Mus musculus Bin1, Myc box-dependent-interacting protein 1 [O08539] (entries 1 to 231 of 463)

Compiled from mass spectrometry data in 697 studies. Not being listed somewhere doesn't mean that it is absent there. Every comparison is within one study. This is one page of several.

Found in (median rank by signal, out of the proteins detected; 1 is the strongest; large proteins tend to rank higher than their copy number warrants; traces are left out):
- midbrain: rank 97 of 5100 (1 study)
- diaphragm: rank 120 of 6100 (1 study)
- microglia: rank 150 of 6000 (9 studies, middle half 100 to 160)
- muscle: rank 120 of 3500 (3 studies, 110 to 200)
- prefrontal cortex: rank 160 of 5600 (4 studies, 110 to 210)
- ventral tegmental area: rank 130 of 3200 (1 study)
- plantaris muscle: rank 45 of 300 (1 study)
- quadriceps muscle: rank 150 of 3100 (3 studies, 71 to 160)
- flexor digitorum brevis muscle: rank 110 of 1700 (1 study)
- rectus femoris muscle: rank 140 of 2700 (1 study)
- C2C12 myotubes: rank 170 of 3800 (3 studies, 100 to 320)
- marginal zone B cells: rank 200 of 4900 (1 study)
- skeletal muscle: rank 160 of 3000 (18 studies, middle half 110 to 190)
- splenic marginal zone B cells: rank 200 of 4900 (1 study)
- gastrocnemius muscle: rank 150 of 2300 (8 studies, middle half 110 to 190)
- thalamus: rank 230 of 5200 (2 studies, 180 to 280)
- dentate gyrus: rank 200 of 3800 (2 studies, 160 to 240)
- corpus callosum: rank 240 of 5100 (2 studies, 230 to 240)
- cerebral cortex: rank 240 of 4400 (16 studies, middle half 170 to 300)
- frontal cortex: rank 240 of 4200 (3 studies, 240 to 430)
- hypothalamus: rank 230 of 3900 (9 studies, middle half 170 to 260)
- cultured microglia: rank 310 of 7000 (1 study)
- soleus muscle: rank 220 of 3500 (8 studies, middle half 200 to 260)
- brain: rank 260 of 4400 (47 studies, middle half 200 to 340)
- extensor digitorum longus muscle: rank 230 of 3400 (2 studies, 140 to 320)
- hippocampus: rank 250 of 4000 (50 studies, middle half 180 to 340)
- striatum: rank 280 of 4700 (11 studies, middle half 230 to 380)
- triceps brachii muscle: rank 200 of 2000 (1 study)
- spinal cord: rank 260 of 3300 (6 studies, 140 to 750)
- cortex: rank 230 of 2500 (5 studies, 140 to 300)
- cultured hippocampal neurons: rank 310 of 4400 (1 study)
- motor cortex: rank 210 of 2100 (1 study)
- hippocampal CA pyramidal cell layer: rank 300 of 3800 (1 study)
- ventral mesencephalon: rank 200 of 1500 (1 study)
- caudate putamen: rank 200 of 1500 (1 study)
- Renca cells: rank 170 of 920 (1 study)
- forebrain: rank 380 of 4700 (2 studies, 160 to 600)
- cerebellum: rank 330 of 3400 (13 studies, middle half 240 to 520)
- B cells: rank 440 of 6000 (3 studies, 200 to 580)
- tibialis anterior muscle: rank 250 of 1900 (4 studies, 140 to 380)
- renal proximal tubule cells: rank 260 of 2000 (1 study)
- medial forebrain bundle: rank 220 of 1500 (1 study)
- spleen B cells: rank 460 of 5900 (2 studies, 430 to 500)
- nucleus accumbens: rank 250 of 1700 (4 studies, 210 to 330)
- medial prefrontal cortex: rank 310 of 2400 (1 study)
- E0771 cells: rank 490 of 6000 (1 study)
- peritoneal exudate cells: rank 450 of 4700 (1 study)
- muscle-tendon junction: rank 390 of 3400 (1 study)
- cortical GFP-negative cells: rank 420 of 3900 (2 studies, 360 to 480)
- activated B cells: rank 600 of 7800 (2 studies, 540 to 650)
- Purkinje cells: rank 360 of 2600 (1 study)
- neural retina: rank 560 of 6200 (2 studies, 420 to 700)
- mixed forebrain culture: rank 420 of 3300 (1 study)
- brainstem: rank 510 of 5000 (2 studies, 300 to 710)
- natural killer cells: rank 520 of 4600 (1 study)
- dentate gyrus granule cell layer: rank 470 of 3700 (1 study)
- primary myoblasts: rank 550 of 5000 (2 studies, 350 to 740)
- retina: rank 440 of 3100 (15 studies, middle half 320 to 680)
- inhibitory forebrain neurons: rank 490 of 3800 (1 study)
- preosteoclasts: rank 600 of 5600 (1 study)
- muscle satellite cells: rank 420 of 2700 (1 study)
- naive CD8+ T cells: rank 570 of 4700 (2 studies, 530 to 600)
- primary neurons: rank 600 of 5000 (2 studies, 590 to 600)
- pre-B cells: rank 460 of 3000 (2 studies, 430 to 490)
- cortico-hippocampal neurons: rank 540 of 3800 (1 study)
- hippocampal neurons: rank 750 of 7300 (2 studies, 490 to 1000)
- olfactory bulb: rank 540 of 3600 (3 studies, 290 to 1600)
- spleen: rank 710 of 6300 (12 studies, middle half 580 to 1700)
- spleen T cells: rank 520 of 3300 (1 study)
- C2C12 cells: rank 880 of 7200 (1 study)
- peripheral nerve: rank 570 of 2900 (1 study)
- C2C12 myoblasts: rank 440 of 1700 (1 study)
- podocytes: rank 920 of 7400 (1 study)
- LM3 cells: rank 830 of 5800 (1 study)
- skin fibroblasts: rank 800 of 5400 (1 study)
- macrophages: rank 810 of 5500 (2 studies, 630 to 1000)
- KPK cells: rank 660 of 3700 (1 study)
- embryo head: rank 960 of 7400 (1 study)
- forepaw: rank 660 of 3500 (1 study)
- mammary tumor cells: rank 580 of 2700 (1 study)
- BMA3.1A7 cells: rank 840 of 5500 (1 study)
- immortalized macrophages: rank 720 of 3400 (2 studies, 650 to 790)
- bone marrow pro/pre-B cells: rank 790 of 4200 (1 study)
- skeletal muscle fibers: rank 500 of 1700 (2 studies, 410 to 590)
- cortical neurons: rank 870 of 4900 (9 studies, middle half 710 to 940)
- lung adenocarcinoma cells: rank 930 of 5500 (1 study)
- back skin: rank 760 of 3600 (1 study)
- LLC cells: rank 930 of 5500 (1 study)
- tendon: rank 780 of 3600 (1 study)
- iKras PDAC cells: rank 930 of 5100 (1 study)
- spinal cord neural stem cells: rank 960 of 5400 (1 study)
- cortical neurons (Mus musculus with West Nile virus): rank 910 of 4800 (1 study)
- subcutaneous white adipose tissue: rank 1000 of 6100 (3 studies, 830 to 1800)
- tenocytes: rank 1000 of 6200 (1 study)
- lung fibroblasts: rank 1100 of 7100 (1 study)
- bone marrow-derived macrophages: rank 880 of 4300 (12 studies, middle half 660 to 1000)
- pancreatic epithelial cells: rank 990 of 5400 (1 study)
- pericytes: rank 970 of 5000 (1 study)
- IMG microglial cells: rank 1200 of 7700 (2 studies, 1100 to 1300)
- CD4+ T cells: rank 1200 of 6600 (8 studies, middle half 810 to 1600)
- hippocampal slice culture: rank 600 of 1800 (1 study)
- cortical astrocytes: rank 1200 of 6500 (1 study)
- neuroblastoma tumor: rank 1300 of 8200 (2 studies, 1200 to 1500)
- sciatic nerve: rank 1100 of 5500 (6 studies, 540 to 1500)
- BV-2 cells: rank 1200 of 6000 (5 studies, 800 to 2000)
- ML-1 cells: rank 1200 of 7000 (1 study)
- GT1-7 cells: rank 910 of 3700 (1 study)
- NIH-3T3 cells: rank 1000 of 4600 (8 studies, middle half 860 to 1300)
- subcutaneous adipose tissue: rank 1200 of 6200 (2 studies, 300 to 2100)
- N9 microglia: rank 1200 of 6300 (1 study)
- primary hepatocytes: rank 1100 of 4900 (2 studies, 780 to 1400)
- suprachiasmatic nucleus: rank 600 of 1500 (1 study)
- forebrain excitatory neurons: rank 1100 of 4700 (1 study)
- calvarial osteoblasts: rank 1100 of 4800 (1 study)
- activated splenocytes: rank 1100 of 5000 (1 study)
- peritoneal macrophages: rank 1300 of 6800 (1 study)
- 3T3-L1 adipocytes: rank 870 of 3000 (1 study)
- intestine: rank 1400 of 7600 (3 studies, 1100 to 2700)
- gonadal adipose tissue: rank 1300 of 6400 (1 study)
- mast cells: rank 1300 of 6600 (1 study)
- visceral adipose tissue: rank 1300 of 6300 (2 studies, 770 to 1900)
- cerebral microvessels: rank 800 of 2300 (1 study)
- lens fiber cells: rank 800 of 2300 (1 study)
- fibroblasts: rank 1300 of 6400 (2 studies, 900 to 1800)
- MPC3 cells: rank 850 of 2500 (1 study)
- hepatocytes: rank 1500 of 7600 (3 studies, 590 to 4200)
- kidney medullary cells: rank 1100 of 4200 (1 study)
- CD8+ T cells: rank 1400 of 6500 (14 studies, middle half 1000 to 1700)
- bone marrow-derived macrophages (Mus musculus with Mycobacterium avium): rank 800 of 2100 (1 study)
- embryonic fibroblasts: rank 1200 of 5000 (25 studies, middle half 980 to 1400)
- mIMCD-3 cells: rank 1200 of 5100 (2 studies, 1100 to 1300)
- B16 cells: rank 1300 of 5600 (1 study)
- TtT/GF cells: rank 780 of 2000 (1 study)
- naive CD4+ T cells: rank 1000 of 3500 (4 studies, 790 to 1300)
- immortalized bone marrow-derived macrophages: rank 1200 of 4400 (5 studies, 580 to 2700)
- muscle stem cells: rank 1400 of 5900 (2 studies, 160 to 2600)
- γδT17 cells: rank 1400 of 6100 (1 study)
- Pfa1 cells: rank 1200 of 4100 (1 study)
- AML cells: rank 1400 of 5600 (1 study)
- T cells: rank 1300 of 5100 (4 studies, 980 to 2100)
- mammary xenograft tumor (Homo sapiens with Mus musculus): rank 1700 of 8100 (1 study)
- granulosa cells: rank 1100 of 3200 (1 study)
- bone marrow-derived dendritic cells: rank 1000 of 2900 (2 studies, 820 to 1200)
- femur: rank 1500 of 6200 (1 study)
- lung tumor-derived cells: rank 820 of 1800 (1 study)
- cytotoxic T cells: rank 1600 of 6600 (5 studies, 1400 to 1600)
- forearm bone: rank 1600 of 6400 (1 study)
- spinal cord macrophages: rank 1800 of 8400 (1 study)
- gonadal white adipocytes: rank 1700 of 7600 (1 study)
- NCU10K cells: rank 1200 of 3600 (1 study)
- pelvis: rank 1600 of 6100 (1 study)
- B16-F10 cells: rank 1700 of 7400 (1 study)
- retinal progenitor cells: rank 1400 of 4700 (1 study)
- CLU177 cells: rank 1300 of 4100 (1 study)
- epididymal white adipose tissue: rank 1400 of 4800 (5 studies, 980 to 1500)
- lymph node fibroblastic reticular cells: rank 1100 of 2800 (1 study)
- MutuDC cells: rank 1600 of 6400 (1 study)
- adipose tissue: rank 1700 of 6500 (1 study)
- lens: rank 1100 of 3100 (2 studies, 1100 to 1200)
- large intestine: rank 1800 of 7300 (1 study)
- dorsal root ganglion: rank 1800 of 7900 (3 studies, 480 to 2400)
- pulmonary artery smooth muscle cells: rank 980 of 2200 (1 study)
- stomach: rank 1800 of 7700 (3 studies, 1700 to 2100)
- Pfa1 embryonic fibroblasts: rank 910 of 1900 (1 study)
- bone marrow-derived dendritic cells (Mus musculus with Murine coronavirus): rank 1100 of 2600 (1 study)
- small cell lung cancer cells: rank 1600 of 5700 (1 study)
- peritoneal mast cells: rank 1400 of 4700 (1 study)
- liver sinusoidal endothelial cells: rank 1700 of 6500 (1 study)
- kidney glomerulus: rank 2000 of 8800 (1 study)
- splenic CD4+ T cells: rank 900 of 1700 (1 study)
- posterior presomitic mesoderm: rank 1900 of 7400 (1 study)
- sublingual gland: rank 1400 of 3900 (1 study)
- pancreas: rank 1600 of 4800 (4 studies, 550 to 2200)
- induced regulatory T cells: rank 1400 of 3800 (1 study)
- lung: rank 1700 of 5700 (18 studies, middle half 1200 to 2100)
- cochlea: rank 870 of 1500 (1 study)
- MEF cells: rank 1600 of 5100 (1 study)
- lung tumor: rank 1600 of 5000 (2 studies, 1400 to 1900)
- spermatogonia: rank 1800 of 5900 (2 studies, 1500 to 2100)
- embryonic cerebral cortex: rank 1800 of 6200 (2 studies, 1800 to 1900)
- synovial fluid: rank 1000 of 2000 (1 study)
- CT26 cells: rank 1100 of 2100 (1 study)
- Th2 cells: rank 2000 of 7200 (2 studies, 1500 to 2600)
- J774A.1 cells: rank 1800 of 5900 (1 study)
- cortical thymic epithelial cells: rank 1300 of 2900 (1 study)
- AML12 cells: rank 1500 of 4100 (3 studies, 760 to 2400)
- neural progenitor cells: rank 1700 of 4600 (2 studies, 940 to 2400)
- pancreatic cancer cells: rank 2100 of 7100 (1 study)
- reprogrammed hepatocytes: rank 1500 of 3800 (1 study)
- anterior presomitic mesoderm: rank 2100 of 7500 (1 study)
- circle of Willis: rank 1600 of 4000 (1 study)
- RAW264.7 cells: rank 1800 of 5100 (4 studies, 1000 to 2800)
- cardiac endothelial cells: rank 1100 of 2100 (1 study)
- cortical cultures: rank 1600 of 4200 (1 study)
- dorsal root ganglion macrophages: rank 1100 of 1900 (1 study)
- hepatoma cells: rank 2400 of 8600 (1 study)
- brain endothelial cells: rank 1800 of 4900 (4 studies, 1700 to 3200)
- somites: rank 2200 of 7500 (1 study)
- thymus: rank 2300 of 7800 (3 studies, 1600 to 2500)
- activated CD4+ T cells: rank 1800 of 4600 (2 studies, 1000 to 2600)
- bone marrow: rank 2300 of 7600 (2 studies, 2100 to 2500)
- tail tendon: rank 1300 of 2300 (1 study)
- ovary: rank 2200 of 6900 (2 studies, 2000 to 2400)
- activated T cells: rank 1300 of 2300 (1 study)
- lacrimal gland: rank 1000 of 1500 (1 study)
- cortical cultures (Mus musculus with Human alphaherpesvirus 1): rank 1700 of 4100 (1 study)
- skin: rank 1400 of 2700 (3 studies, 390 to 1600)
- paw skin: rank 2300 of 6900 (2 studies, 1900 to 2700)
- head: rank 2100 of 5800 (1 study)
- cerebrospinal fluid: rank 1200 of 1900 (2 studies, 1100 to 1300)
- monocytic MDSCs: rank 1200 of 1900 (1 study)
- lymph node T cells: rank 2300 of 7000 (1 study)
- submandibular gland: rank 1700 of 3900 (1 study)
- splenic red pulp macrophages: rank 2200 of 6400 (1 study)
- Y1 cells: rank 1600 of 3400 (1 study)
- MH22a cells: rank 2200 of 6300 (1 study)
- Hepa 1-6 cells: rank 2200 of 6100 (2 studies, 1900 to 2500)
- aorta: rank 1800 of 4000 (4 studies, 1300 to 2300)
- colon: rank 2200 of 6100 (6 studies, 690 to 4000)
- pancreatic islets: rank 2500 of 7200 (4 studies, 1300 to 3500)
- RIL-175 cells: rank 1300 of 1900 (1 study)
- brown adipose tissue: rank 2100 of 5000 (8 studies, middle half 1300 to 2400)
- neural stem cells: rank 1900 of 4000 (3 studies, 1300 to 3600)
- KP-1 cells: rank 1800 of 3600 (1 study)
- spinal cord stem cell cultures: rank 2100 of 4900 (1 study)
- small intestine: rank 2300 of 6000 (2 studies)
- blood progenitor cells: rank 2700 of 8300 (1 study)
- glomeruli: rank 3000 of 9700 (1 study)
- urine: rank 1400 of 2000 (1 study)
- Neuro-2a cells: rank 2600 of 7200 (2 studies, 2500 to 2700)
- superior mesenteric artery: rank 1600 of 2400 (1 study)